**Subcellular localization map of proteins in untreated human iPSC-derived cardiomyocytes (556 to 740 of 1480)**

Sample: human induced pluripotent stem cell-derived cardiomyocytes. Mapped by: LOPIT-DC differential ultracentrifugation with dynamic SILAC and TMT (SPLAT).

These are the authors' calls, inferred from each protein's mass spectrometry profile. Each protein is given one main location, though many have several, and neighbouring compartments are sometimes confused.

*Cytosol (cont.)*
Zyxin (ZYX).

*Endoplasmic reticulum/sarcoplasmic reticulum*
Lysophosphatidylserine lipase ABHD12 (ABHD12); Phosphatidylserine lipase ABHD16A (ABHD16A); Fatty acid CoA ligase Acsl3 (ACSL3); 1-acyl-sn-glycerol-3-phosphate acyltransferase alpha (AGPAT1); Aldehyde dehydrogenase family 3 member A2 (ALDH3A2); Alpha-1,3/1,6-mannosyltransferase ALG2 (ALG2); Alpha-1,2-mannosyltransferase ALG9 (ALG9); AP-1 complex subunit gamma-1 (AP1G1): UniProt's location: Golgi and cytoplasmic vesicle; AP-1 complex subunit sigma-2 (AP1S2): UniProt's location: Golgi and cytoplasmic vesicle membrane; Adipocyte plasma membrane-associated protein (APMAP); PRA1 family protein 3 (ARL6IP5).
Aspartyl/asparaginyl beta-hydroxylase (ASPH); Atlastin-3 (ATL3); Endoplasmic reticulum transmembrane helix translocase (ATP13A1); Sarcoplasmic/endoplasmic reticulum calcium ATPase 2 (ATP2A2); V-type proton ATPase subunit d 1 (ATP6V0D1); Lipid droplet-regulating VLDL assembly factor AUP1 (AUP1); BAG family molecular chaperone regulator 2 (BAG2); B-cell receptor-associated protein 29 (BCAP29); B-cell receptor-associated protein 31 (BCAP31); Vesicle transport protein SEC20 (BNIP1); UPF0449 protein C19orf25 (C19orf25).
Calreticulin (CALR); Calumenin (CALU); Calnexin (CANX); Coiled-coil domain-containing protein 22 (CCDC22): UniProt's location: endosome and cytoplasm; PAT complex subunit CCDC47 (CCDC47); Coiled-coil domain-containing protein 93 (CCDC93): UniProt's location: early endosome; CDK5 regulatory subunit-associated protein 3 (CDK5RAP3); Phosphatidate cytidylyltransferase 2 (CDS2); Chitinase domain-containing protein 1 (CHID1): UniProt's location: secreted and lysosome; Charged multivesicular body protein 6 (CHMP6): UniProt's location: endomembrane system and endosome membrane; Calcineurin B homologous protein 1 (CHP1).
CDGSH iron-sulfur domain-containing protein 2 (CISD2); Chloride channel CLIC-like protein 1 (CLCC1); Calmegin (CLGN); Clathrin interactor 1 (CLINT1): UniProt's location: cytoplasm and perinuclear region; Putative lipid scramblase CLPTM1 (CLPTM1); Protein canopy homolog 2 (CNPY2); Protein canopy homolog 3 (CNPY3); Procollagen galactosyltransferase 1 (COLGALT1); Procollagen galactosyltransferase 2 (COLGALT2); COMM domain-containing protein 3 (COMMD3): UniProt's location: cytoplasm and nucleus; COMM domain-containing protein 6 (COMMD6): UniProt's location: nucleus and cytoplasm.
COMM domain-containing protein 8 (COMMD8): UniProt's location: cytoplasm and nucleus; Catechol O-methyltransferase (COMT): UniProt's location: cytoplasm and cell membrane; Protein disulfide isomerase CRELD1 (CRELD1); Protein disulfide isomerase CRELD2 (CRELD2); Cytochrome b5 (CYB5A); Cytochrome b5 type B (CYB5B): UniProt's location: mitochondrion; NADH-cytochrome b5 reductase 3 (CYB5R3); Cytochrome P450 20A1 (CYP20A1); Cytochrome P450 2J2 (CYP2J2); Lanosterol 14-alpha demethylase (CYP51A1); Dolichyl-diphosphooligosaccharide--protein glycosyltransferase subunit DAD1 (DAD1).
Dephospho-CoA kinase domain-containing protein (DCAKD); Dolichyl-diphosphooligosaccharide--protein glycosyltransferase 48 kDa subunit (DDOST); DDRGK domain-containing protein 1 (DDRGK1); Derlin-2 (DERL2); 7-dehydrocholesterol reductase (DHCR7); Dehydrogenase/reductase SDR family member 7 (DHRS7); DnaJ homolog subfamily B member 11 (DNAJB11); DnaJ homolog subfamily C member 10 (DNAJC10); DnaJ homolog subfamily C member 13 (DNAJC13): UniProt's location: early endosome and early endosome membrane; DnaJ homolog subfamily C member 3 (DNAJC3); Dolichol-phosphate mannosyltransferase subunit 1 (DPM1).
Dolichol-phosphate mannosyltransferase subunit 3 (DPM3); ELMO domain-containing protein 2 (ELMOD2); ER membrane protein complex subunit 2 (EMC2); ER membrane protein complex subunit 3 (EMC3); ER membrane protein complex subunit 4 (EMC4); ER membrane protein complex subunit 8 (EMC8); Emerin (EMD): UniProt's location: nucleus; Epoxide hydrolase 1 (EPHX1); Endoplasmic reticulum-Golgi intermediate compartment protein 1 (ERGIC1); Endoplasmic reticulum lectin 1 (ERLEC1); Erlin-1 (ERLIN1).
Erlin-2 (ERLIN2); Endoplasmic reticulum metallopeptidase 1 (ERMP1); ERO1-like protein alpha (ERO1A); Endoplasmic reticulum resident protein 29 (ERP29); Endoplasmic reticulum resident protein 44 (ERP44); Extended synaptotagmin-1 (ESYT1); FAS-associated factor 2 (FAF2); Fibrillin-2 (FBN2): UniProt's location: secreted and extracellular space; Acyl-coenzyme A diphosphatase FITM2 (FITM2); Peptidyl-prolyl cis-trans isomerase FKBP10 (FKBP10); FK506-binding protein 15 (FKBP15): UniProt's location: cytoplasm and cell projection.
Peptidyl-prolyl cis-trans isomerase FKBP2 (FKBP2); Peptidyl-prolyl cis-trans isomerase FKBP9 (FKBP9); Neutral alpha-glucosidase AB (GANAB); Lysophospholipase D GDPD1 (GDPD1); Glutathione hydrolase 7 (GGT7); GPI-anchor transamidase component GPAA1 (GPAA1); Glycerol-3-phosphate acyltransferase 3 (GPAT3); Probable glutathione peroxidase 8 (GPX8); Glycogen [starch] synthase, muscle (GYS1); Very-long-chain (3R)-3-hydroxyacyl-CoA dehydratase 2 (HACD2); Very-long-chain (3R)-3-hydroxyacyl-CoA dehydratase 3 (HACD3).
Signal peptide peptidase (HM13); Heme oxygenase 2 (HMOX2); Sarcoplasmic reticulum histidine-rich calcium-binding protein (HRC); Very-long-chain 3-oxoacyl-CoA reductase (HSD17B12); Endoplasmin (HSP90B1); Endoplasmic reticulum chaperone BiP (HSPA5); Hypoxia up-regulated protein 1 (HYOU1); Immediate early response 3-interacting protein 1 (IER3IP1); Cation-independent mannose-6-phosphate receptor (IGF2R): UniProt's location: Golgi and endosome membrane; Inhibitor of nuclear factor kappa-B kinase-interacting protein (IKBIP); 2-hydroxyacyl-CoA lyase 2 (ILVBL).
3-ketodihydrosphingosine reductase (KDSR); Kinectin (KTN1); Laminin subunit beta-1 (LAMB1): UniProt's location: secreted and extracellular space; Laminin subunit beta-2 (LAMB2): UniProt's location: secreted and extracellular space; Delta(14)-sterol reductase LBR (LBR); Lysocardiolipin acyltransferase 1 (LCLAT1); LEM domain-containing protein 2 (LEMD2): UniProt's location: nucleus and cytoplasm; Protein ERGIC-53 (LMAN1); Vesicular integral-membrane protein VIP36 (LMAN2); VIP36-like protein (LMAN2L); Lipase maturation factor 2 (LMF2).
Leucyl-cystinyl aminopeptidase (LNPEP): UniProt's location: cell membrane and secreted; Endoplasmic reticulum junction formation protein lunapark (LNPK); Lysophospholipid acyltransferase 5 (LPCAT3); Lysophospholipid acyltransferase LPCAT4 (LPCAT4); Leucine-rich repeat and calponin homology domain-containing protein 4 (LRCH4): UniProt's location: cell membrane; Prolow-density lipoprotein receptor-related protein 1 (LRP1): UniProt's location: cell membrane and membrane; Alpha-2-macroglobulin receptor-associated protein (LRPAP1); Leucine-rich repeat-containing protein 59 (LRRC59); Lanosterol synthase (LSS); Cation-dependent mannose-6-phosphate receptor (M6PR): UniProt's location: lysosome; Dolichyl-diphosphooligosaccharide--protein glycosyltransferase subunit MAGT1 (MAGT1).
Mesencephalic astrocyte-derived neurotrophic factor (MANF); Membrane-bound acylglycerophosphatidylinositol O-acyltransferase MBOAT7 (MBOAT7); Multiple coagulation factor deficiency protein 2 (MCFD2); LRP chaperone MESD (MESD); Microsomal glutathione S-transferase 1 (MGST1); Microsomal glutathione S-transferase 2 (MGST2); Transport and Golgi organization protein 1 homolog (MIA3); Malectin (MLEC); ER membrane protein complex subunit 5 (MMGT1); Mannosyl-oligosaccharide glucosidase (MOGS); Protein LYRIC (MTDH).
Phosphatidylinositol-3,5-bisphosphate 3-phosphatase MTMR6 (MTMR6); Myotubularin-related protein 9 (MTMR9); Matrix-remodeling-associated protein 7 (MXRA7); Myeloid-derived growth factor (MYDGF); Alpha-soluble NSF attachment protein (NAPA): UniProt's location: cell membrane; Gamma-soluble NSF attachment protein (NAPG); Probable N-acetyltransferase 14 (NAT14); NBAS subunit of NRZ tethering complex (NBAS); Neudesin (NENF); Sterol-4-alpha-carboxylate 3-dehydrogenase, decarboxylating (NSDHL); Vesicle-fusing ATPase (NSF): UniProt's location: cytoplasm.
Nucleobindin-2 (NUCB2); Oxysterol-binding protein-related protein 8 (OSBPL8); Prolyl 4-hydroxylase subunit alpha-1 (P4HA1); Protein disulfide-isomerase (P4HB); Pre-B-cell leukemia transcription factor-interacting protein 1 (PBXIP1): UniProt's location: cytoplasm and cytoskeleton; Prenylcysteine oxidase 1 (PCYOX1): UniProt's location: lysosome; Prenylcysteine oxidase 1-like (PCYOX1L): UniProt's location: secreted; Protein disulfide-isomerase A3 (PDIA3); Protein disulfide-isomerase A4 (PDIA4); Protein disulfide-isomerase A6 (PDIA6); Membrane-associated progesterone receptor component 1 (PGRMC1).
Membrane-associated progesterone receptor component 2 (PGRMC2); GPI-anchor transamidase (PIGK); GPI-anchor transamidase component PIGS (PIGS); GPI-anchor transamidase component PIGT (PIGT); 1-phosphatidylinositol 4,5-bisphosphate phosphodiesterase eta-1 (PLCH1): UniProt's location: cytoplasm and membrane; Phospholamban (PLN); Procollagen-lysine,2-oxoglutarate 5-dioxygenase 1 (PLOD1); Procollagen-lysine,2-oxoglutarate 5-dioxygenase 2 (PLOD2); Multifunctional procollagen lysine hydroxylase and glycosyltransferase LH3 (PLOD3); GDP-fucose protein O-fucosyltransferase 1 (POFUT1); GDP-fucose protein O-fucosyltransferase 2 (POFUT2).
Protein O-glucosyltransferase 1 (POGLUT1); Serum paraoxonase/arylesterase 2 (PON2); NADPH--cytochrome P450 reductase (POR); Peptidyl-prolyl cis-trans isomerase B (PPIB); Peptidyl-prolyl cis-trans isomerase C (PPIC): UniProt's location: cytoplasm; Protein phosphatase 1 regulatory subunit 3D (PPP1R3D); Peroxiredoxin-4 (PRDX4); Guanine nucleotide-exchange factor SEC12 (PREB).